Serum metabolites in mice with lung epithelial KrasG12D compared with wild-type littermates, negative-ion LC-MS

An activating G12D mutation in Kras was switched on in club cells of the lung airway epithelium by tamoxifen, which activates a Cre recombinase driven by the Scgb1a1 promoter. These mice develop lung tumours and, over time, cancer cachexia, with early loss of fat tissue. Serum from tumour-bearing mice was compared with that of tamoxifen-treated wild-type littermates six or twelve weeks after induction.

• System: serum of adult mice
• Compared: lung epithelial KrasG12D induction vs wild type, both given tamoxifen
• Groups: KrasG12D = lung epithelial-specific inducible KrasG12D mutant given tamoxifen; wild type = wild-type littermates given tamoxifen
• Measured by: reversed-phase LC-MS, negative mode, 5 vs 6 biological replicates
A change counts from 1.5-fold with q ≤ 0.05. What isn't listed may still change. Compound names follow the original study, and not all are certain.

Of 53 compounds compared, 1 was higher and none lower in “KrasG12D” than in “wild type”.

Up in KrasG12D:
Pyrophosphate: 2.6x.

Pyrophosphate was higher in the KrasG12D mice. Blood drawn by cardiac puncture can release intracellular phosphates through haemolysis, which is worth keeping in mind for this single change.